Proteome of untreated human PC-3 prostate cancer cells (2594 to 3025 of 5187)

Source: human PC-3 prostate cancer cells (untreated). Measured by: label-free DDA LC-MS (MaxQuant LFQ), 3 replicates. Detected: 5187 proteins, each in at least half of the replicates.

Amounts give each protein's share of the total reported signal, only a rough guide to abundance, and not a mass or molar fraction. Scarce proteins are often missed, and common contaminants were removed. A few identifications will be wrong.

| gene | accession | amount (ppm) |
| --- | --- | --- |
| TYMP | P19971 | 26 |
| ADD1 | P35611 | 26 |
| RBM42 | Q9BTD8 | 26 |
| EPM2AIP1 | Q7L775 | 26 |
| THOC5 | Q13769 | 26 |
| COG3 | Q96JB2 | 26 |
| MAP1LC3B/MAP1LC3B2 | Q9GZQ8 | 26 |
| POLR2C | P19387 | 26 |
| PPP4R2 | Q9NY27 | 26 |
| PPIG | Q13427 | 26 |
| SH3GLB2 | Q9NR46 | 26 |
| GATAD2A | Q86YP4 | 26 |
| COG6 | Q9Y2V7 | 26 |
| DCP1A | Q9NPI6 | 26 |
| VAC14 | Q08AM6 | 26 |
| COG2 | Q14746 | 26 |
| APOO | Q9BUR5 | 26 |
| RPUSD2 | Q8IZ73 | 26 |
| SDSL | Q96GA7 | 26 |
| GALM | Q96C23 | 25 |
| MAL2 | Q969L2 | 25 |
| SP3 | Q02447 | 25 |
| STAM | Q92783 | 25 |
| LSM2 | Q9Y333 | 25 |
| BCS1L | Q9Y276 | 25 |
| RPL36AL/RPL36A | Q969Q0 | 25 |
| GPRC5A | Q8NFJ5 | 25 |
| MIA2 | Q96PC5 | 25 |
| SLC33A1 | O00400 | 25 |
| LARP4B | Q92615 | 25 |
| PSME4 | Q14997 | 25 |
| HNRNPLL | Q8WVV9 | 25 |
| VPS18 | Q9P253 | 25 |
| LMTK2 | Q8IWU2 | 25 |
| DCTN4 | Q9UJW0 | 25 |
| STXBP3 | O00186 | 25 |
| STX4 | Q12846 | 25 |
| NLRX1 | Q86UT6 | 25 |
| SIRT5 | Q9NXA8 | 25 |
| IAH1 | Q2TAA2 | 25 |
| POFUT2 | Q9Y2G5 | 25 |
| GPD1L | Q8N335 | 25 |
| PARD3 | Q8TEW0 | 25 |
| MX1 | P20591 | 25 |
| GPAA1 | O43292 | 25 |
| ZFYVE19 | Q96K21 | 25 |
| ITGAV | P06756 | 25 |
| ASH2L | Q9UBL3 | 25 |
| PDXP | Q96GD0 | 25 |
| BRCC3 | P46736 | 25 |
| PPT1 | P50897 | 25 |
| AKT1 | P31749 | 25 |
| GSK3B | P49841 | 25 |
| DIMT1 | Q9UNQ2 | 25 |
| COQ9 | O75208 | 25 |
| PIGS | Q96S52 | 25 |
| NDUFAF4 | Q9P032 | 25 |
| PWP1 | Q13610 | 25 |
| PBRM1 | Q86U86 | 25 |
| CMSS1 | Q9BQ75 | 25 |
| HLA-C | P10321 | 25 |
| MRPL14 | Q6P1L8 | 25 |
| CCNK | O75909 | 25 |
| RSU1 | Q15404 | 25 |
| CWF19L1 | Q69YN2 | 25 |
| BID | P55957 | 25 |
| PAPOLA | P51003 | 25 |
| HEBP2 | Q9Y5Z4 | 25 |
| ALG1 | Q9BT22 | 25 |
| STMN2 | Q93045 | 24 |
| VPS28 | Q9UK41 | 24 |
| NUDCD3 | Q8IVD9 | 24 |
| KMT2C | Q8NEZ4 | 24 |
| PTPRB | P23467 | 24 |
| SLC30A7 | Q8NEW0 | 24 |
| RALA | P11233 | 24 |
| PI4KA | P42356 | 24 |
| MCFD2 | Q8NI22 | 24 |
| LTN1 | O94822 | 24 |
| MRPS26 | Q9BYN8 | 24 |
| ATL2 | Q8NHH9 | 24 |
| FNTA | P49354 | 24 |
| AKAP13 | Q12802 | 24 |
| GLRX5 | Q86SX6 | 24 |
| CHMP3 | Q9Y3E7 | 24 |
| CNOT10 | Q9H9A5 | 24 |
| MRPS31 | Q92665 | 24 |
| ELMOD2 | Q8IZ81 | 24 |
| ABHD12 | Q8N2K0 | 24 |
| CBL | P22681 | 24 |
| NDUFAF2 | Q8N183 | 24 |
| ANAPC7 | Q9UJX3 | 24 |
| BAG1 | Q99933 | 24 |
| MMAB | Q96EY8 | 24 |
| FOCAD | Q5VW36 | 24 |
| ZNF622 | Q969S3 | 24 |
| DSG2 | Q14126 | 24 |
| XPO4 | Q9C0E2 | 24 |
| ATP5MJ | P56378 | 24 |
| HARS2 | P49590 | 24 |
| MRPS33 | Q9Y291 | 24 |
| ERLEC1 | Q96DZ1 | 24 |
| HSPA13 | P48723 | 24 |
| NELFA | Q9H3P2 | 24 |
| CDH11 | P55287 | 24 |
| SLC35F2 | Q8IXU6 | 24 |
| GIT1 | Q9Y2X7 | 24 |
| SOS1 | Q07889 | 24 |
| PPP1R10 | Q96QC0 | 23 |
| MEAK7 | Q6P9B6 | 23 |
| SMARCC1 | Q92922 | 23 |
| ATP6V1G1 | O75348 | 23 |
| CDH2 | P19022 | 23 |
| ABR | Q12979 | 23 |
| TEX264 | Q9Y6I9 | 23 |
| CHAMP1 | Q96JM3 | 23 |
| RAB23 | Q9ULC3 | 23 |
| NOSIP | Q9Y314 | 23 |
| PPFIA1 | Q13136 | 23 |
| NF2 | P35240 | 23 |
| NOL3 | O60936 | 23 |
| PLBD2 | Q8NHP8 | 23 |
| ADAM10 | O14672 | 23 |
| FOSL1 | P15407 | 23 |
| PSMG3 | Q9BT73 | 23 |
| UBA5 | Q9GZZ9 | 23 |
| MRPS21 | P82921 | 23 |
| GSTZ1 | O43708 | 23 |
| ANTXR2 | P58335 | 23 |
| BPHL | Q86WA6 | 23 |
| LCMT1 | Q9UIC8 | 23 |
| EIPR1 | Q53HC9 | 23 |
| MAIP1 | Q8WWC4 | 23 |
| EIF2AK4 | Q9P2K8 | 23 |
| FYCO1 | Q9BQS8 | 23 |
| DHX38 | Q92620 | 23 |
| HSPA14 | Q0VDF9 | 23 |
| RPE | Q96AT9 | 23 |
| PPP1R14B | Q96C90 | 23 |
| RCL1 | Q9Y2P8 | 23 |
| LRRC40 | Q9H9A6 | 23 |
| FAM107B | Q9H098 | 23 |
| VPS50 | Q96JG6 | 23 |
| SNX9 | Q9Y5X1 | 23 |
| RPRD2 | Q5VT52 | 23 |
| ABI2 | Q9NYB9 | 23 |
| STX18 | Q9P2W9 | 23 |
| CHP1 | Q99653 | 23 |
| SH3BP5L | Q7L8J4 | 23 |
| MRPL28 | Q13084 | 23 |
| QTRT1 | Q9BXR0 | 23 |
| PPP1R2/PPP1R2B | P41236 | 23 |
| RNF214 | Q8ND24 | 23 |
| PAK4 | O96013 | 23 |
| TCF25 | Q9BQ70 | 23 |
| SUN2 | Q9UH99 | 23 |
| DNAJC19 | Q96DA6 | 23 |
| TUBGCP3 | Q96CW5 | 23 |
| CDA | P32320 | 23 |
| PHKA1 | P46020 | 23 |
| TRAPPC3 | O43617 | 23 |
| TSPYL5 | Q86VY4 | 23 |
| ISYNA1 | Q9NPH2 | 23 |
| COMMD9 | Q9P000 | 23 |
| SAP18 | O00422 | 23 |
| CFAP20 | Q9Y6A4 | 23 |
| COQ8A | Q8NI60 | 22 |
| DUSP23 | Q9BVJ7 | 22 |
| PPIP5K2 | O43314 | 22 |
| DRAP1 | Q14919 | 22 |
| RDH14 | Q9HBH5 | 22 |
| NHLRC2 | Q8NBF2 | 22 |
| SGSH | P51688 | 22 |
| LACTB | P83111 | 22 |
| HACL1 | Q9UJ83 | 22 |
| LNPK | Q9C0E8 | 22 |
| MRPL47 | Q9HD33 | 22 |
| HTATIP2 | Q9BUP3 | 22 |
| SLC25A32 | Q9H2D1 | 22 |
| TEX2 | Q8IWB9 | 22 |
| BUD23 | O43709 | 22 |
| UBR1 | Q8IWV7 | 22 |
| RAB12 | Q6IQ22 | 22 |
| IMP4 | Q96G21 | 22 |
| MROH1 | Q8NDA8 | 22 |
| NHP2 | Q9NX24 | 22 |
| ZFPL1 | O95159 | 22 |
| OCC1 | Q8TAD7 | 22 |
| TOM1L1 | O75674 | 22 |
| WDR44 | Q5JSH3 | 22 |
| FKBP9 | O95302 | 22 |
| POLD2 | P49005 | 22 |
| STXBP1 | P61764 | 22 |
| TIMMDC1 | Q9NPL8 | 22 |
| MRPL48 | Q96GC5 | 22 |
| NPEPL1 | Q8NDH3 | 22 |
| TMEM263 | Q8WUH6 | 22 |
| ANKS1A | Q92625 | 22 |
| RAB3D | O95716 | 22 |
| NECTIN2 | Q92692 | 22 |
| GPRC5C | Q9NQ84 | 22 |
| MTCL1 | Q9Y4B5 | 22 |
| PIKFYVE | Q9Y2I7 | 22 |
| RRAGA/RRAGB | Q7L523 | 22 |
| EML2 | O95834 | 22 |
| ACAP2 | Q15057 | 22 |
| PRPF38B | Q5VTL8 | 22 |
| STK38 | Q15208 | 22 |
| RPS6KA5 | O75582 | 22 |
| PDXDC1 | Q6P996 | 22 |
| IQGAP3 | Q86VI3 | 22 |
| CUX1 | P39880 | 22 |
| MRPL49 | Q13405 | 21 |
| ETFDH | Q16134 | 21 |
| MEPCE | Q7L2J0 | 21 |
| RRAGC/RRAGD | Q9HB90 | 21 |
| CNBP | P62633 | 21 |
| RAB27B | O00194 | 21 |
| THOC6 | Q86W42 | 21 |
| POLA1 | P09884 | 21 |
| TERF2IP | Q9NYB0 | 21 |
| DPP4 | P27487 | 21 |
| PAXX | Q9BUH6 | 21 |
| RBCK1 | Q9BYM8 | 21 |
| WDR74 | Q6RFH5 | 21 |
| UTP25 | Q68CQ4 | 21 |
| FOXK1 | P85037 | 21 |
| HAX1 | O00165 | 21 |
| CCDC43 | Q96MW1 | 21 |
| MRPL27 | Q9P0M9 | 21 |
| METTL1 | Q9UBP6 | 21 |
| UBXN4 | Q92575 | 21 |
| APPL1 | Q9UKG1 | 21 |
| BNIP1 | Q12981 | 21 |
| SDCBP | O00560 | 21 |
| NPTN | Q9Y639 | 21 |
| PLCD3 | Q8N3E9 | 21 |
| ABCC1 | P33527 | 21 |
| FAM136A | Q96C01 | 21 |
| AFG2A | Q8NB90 | 21 |
| TASOR | Q9UK61 | 21 |
| FASTKD2 | Q9NYY8 | 21 |
| GEMIN4 | P57678 | 21 |
| CCNY | Q8ND76 | 21 |
| XRCC1 | P18887 | 21 |
| GPR89B/GPR89A | P0CG08 | 21 |
| NACC1 | Q96RE7 | 21 |
| RFC1 | P35251 | 21 |
| IMPDH1 | P20839 | 21 |
| POLR2L | P62875 | 21 |
| DOCK5 | Q9H7D0 | 21 |
| HEATR6 | Q6AI08 | 21 |
| DLG5 | Q8TDM6 | 21 |
| WDR5 | P61964 | 21 |
| LPXN | O60711 | 21 |
| NDUFB5 | O43674 | 21 |
| MAP2K3 | P46734 | 21 |
| BCL2L1 | Q07817 | 21 |
| MED23 | Q9ULK4 | 21 |
| NPM3 | O75607 | 21 |
| EIF1AD | Q8N9N8 | 21 |
| DIS3L2 | Q8IYB7 | 21 |
| VMP1 | Q96GC9 | 21 |
| RAB22A | Q9UL26 | 21 |
| NUDT4/NUDT4B | Q9NZJ9 | 21 |
| NIT1 | Q86X76 | 21 |
| ZC3H18 | Q86VM9 | 21 |
| CDC42BPG | Q6DT37 | 21 |
| ERCC4 | Q92889 | 21 |
| BET1 | O15155 | 21 |
| RIF1 | Q5UIP0 | 21 |
| VPS26B | Q4G0F5 | 21 |
| LAMTOR3 | Q9UHA4 | 21 |
| DYNLT1 | P63172 | 21 |
| APOBEC3G | Q9HC16 | 21 |
| NUP58 | Q9BVL2 | 21 |
| RABL6 | Q3YEC7 | 21 |
| PMM2 | O15305 | 20 |
| LUZP1 | Q86V48 | 20 |
| SORBS3 | O60504 | 20 |
| AKAP8L | Q9ULX6 | 20 |
| TRIM47 | Q96LD4 | 20 |
| COPS7A | Q9UBW8 | 20 |
| CDC23 | Q9UJX2 | 20 |
| P4HA2 | O15460 | 20 |
| VAV2 | P52735 | 20 |
| RAB8B | Q92930 | 20 |
| MRPS6 | P82932 | 20 |
| LRP1 | Q07954 | 20 |
| DR1 | Q01658 | 20 |
| CDK9 | P50750 | 20 |
| RCOR1 | Q9UKL0 | 20 |
| MRPL43 | Q8N983 | 20 |
| POLR1B | Q9H9Y6 | 20 |
| LSM1 | O15116 | 20 |
| ARFGEF2 | Q9Y6D5 | 20 |
| MED15 | Q96RN5 | 20 |
| AP3S1 | Q92572 | 20 |
| WDR13 | Q9H1Z4 | 20 |
| LZIC | Q8WZA0 | 20 |
| DGAT1 | O75907 | 20 |
| ACSL1 | P33121 | 20 |
| PHLDB2 | Q86SQ0 | 20 |
| CDIPT | O14735 | 20 |
| AAMP | Q13685 | 20 |
| ZRANB2 | O95218 | 20 |
| SLC25A19 | Q9HC21 | 20 |
| NDUFA12 | Q9UI09 | 20 |
| WDR33 | Q9C0J8 | 20 |
| TFIP11 | Q9UBB9 | 20 |
| GLTP | Q9NZD2 | 20 |
| PPM1F | P49593 | 20 |
| WASH3P/WASH2P/WASHC1 | C4AMC7 | 20 |
| POLR3A | O14802 | 20 |
| PAF1 | Q8N7H5 | 20 |
| TAP2 | Q03519 | 20 |
| ARMC1 | Q9NVT9 | 20 |
| GCA | P28676 | 20 |
| DHX29 | Q7Z478 | 20 |
| KDM3B | Q7LBC6 | 20 |
| PTP4A2 | Q12974 | 20 |
| ST3GAL1 | Q11201 | 20 |
| RFT1 | Q96AA3 | 20 |
| PPP1R9B | Q96SB3 | 20 |
| ENOPH1 | Q9UHY7 | 20 |
| MRPL10 | Q7Z7H8 | 20 |
| INTS7 | Q9NVH2 | 20 |
| LGALS3BP | Q08380 | 20 |
| DLG1 | Q12959 | 20 |
| LEMD3 | Q9Y2U8 | 20 |
| FADD | Q13158 | 20 |
| PHPT1 | Q9NRX4 | 20 |
| PPP3CB | P16298 | 20 |
| CETN2 | P41208 | 20 |
| PIK3C2A | O00443 | 20 |
| PPP4R3A | Q6IN85 | 20 |
| ARMC10 | Q8N2F6 | 20 |
| LYRM7 | Q5U5X0 | 19 |
| SCRN2 | Q96FV2 | 19 |
| RUSF1 | Q96GQ5 | 19 |
| TAF6 | P49848 | 19 |
| IRGQ | Q8WZA9 | 19 |
| MRPL41 | Q8IXM3 | 19 |
| LYSMD2 | Q8IV50 | 19 |
| RPAP3 | Q9H6T3 | 19 |
| OSBPL10 | Q9BXB5 | 19 |
| MAPK3 | P27361 | 19 |
| BUD31 | P41223 | 19 |
| STAT6 | P42226 | 19 |
| TMEM230 | Q96A57 | 19 |
| SMYD3 | Q9H7B4 | 19 |
| HSDL1 | Q3SXM5 | 19 |
| HDDC2 | Q7Z4H3 | 19 |
| PCF11 | O94913 | 19 |
| NUDT2 | P50583 | 19 |
| RRP7A | Q9Y3A4 | 19 |
| NDUFB1 | O75438 | 19 |
| TTC4 | O95801 | 19 |
| CDC73 | Q6P1J9 | 19 |
| M6PR | P20645 | 19 |
| SNAP29 | O95721 | 19 |
| BAD | Q92934 | 19 |
| RTKN | Q9BST9 | 19 |
| DNAJC2 | Q99543 | 19 |
| NELFCD | Q8IXH7 | 19 |
| GADD45GIP1 | Q8TAE8 | 19 |
| MT-ND1 | P03886 | 19 |
| TAX1BP3 | O14907 | 19 |
| AKAP1 | Q92667 | 19 |
| CNOT11 | Q9UKZ1 | 19 |
| NT5C3A | Q9H0P0 | 19 |
| MSH3 | P20585 | 19 |
| CNOT2 | Q9NZN8 | 19 |
| MCCC1 | Q96RQ3 | 19 |
| PRPF38A | Q8NAV1 | 19 |
| UBXN6 | Q9BZV1 | 19 |
| GNL2 | Q13823 | 19 |
| NFU1 | Q9UMS0 | 19 |
| ASL | P04424 | 19 |
| ZNF598 | Q86UK7 | 19 |
| NCDN | Q9UBB6 | 19 |
| BIN1 | O00499 | 19 |
| NUDCD2 | Q8WVJ2 | 19 |
| VIRMA | Q69YN4 | 19 |
| EMC4 | Q5J8M3 | 19 |
| PRPS2 | P11908 | 19 |
| MAN2A1 | Q16706 | 19 |
| NT5DC3 | Q86UY8 | 19 |
| MBLAC2 | Q68D91 | 19 |
| MRPL23 | Q16540 | 19 |
| UPF2 | Q9HAU5 | 18 |
| GPX4 | P36969 | 18 |
| SEPTIN6 | Q14141 | 18 |
| MYL6B | P14649 | 18 |
| TLK2 | Q86UE8 | 18 |
| TACC2 | O95359 | 18 |
| LIMS1 | P48059 | 18 |
| CASK | O14936 | 18 |
| MRPS14 | O60783 | 18 |
| PLAU | P00749 | 18 |
| CAMSAP2 | Q08AD1 | 18 |
| LSM12 | Q3MHD2 | 18 |
| USP4 | Q13107 | 18 |
| ALAD | P13716 | 18 |
| CNTNAP5 | Q8WYK1 | 18 |
| UBE2H | P62256 | 18 |
| PARP14 | Q460N5 | 18 |
| CEP41 | Q9BYV8 | 18 |
| MRPS18A | Q9NVS2 | 18 |
| WRNIP1 | Q96S55 | 18 |
| MRPS16 | Q9Y3D3 | 18 |
| RBM26 | Q5T8P6 | 18 |
| KMT2A | Q03164 | 18 |
| CWC22 | Q9HCG8 | 18 |
| SAFB2 | Q14151 | 18 |
| RHOT2 | Q8IXI1 | 18 |
| HTRA2 | O43464 | 18 |
| RAMAC | Q9BTL3 | 18 |
| BOD1L1 | Q8NFC6 | 18 |
| KRAS | P01116 | 18 |
| TMEM11 | P17152 | 18 |
| LRRFIP2 | Q9Y608 | 18 |
| ACTR1B | P42025 | 18 |
| CHMP1A | Q9HD42 | 18 |
| EEFSEC | P57772 | 18 |
| SLC25A20 | O43772 | 18 |
| C8orf33 | Q9H7E9 | 18 |
| TMEM41A | Q96HV5 | 18 |
| CFDP1 | Q9UEE9 | 18 |
| MARCHF5 | Q9NX47 | 18 |
| PVR | P15151 | 18 |
| CIP2A | Q8TCG1 | 18 |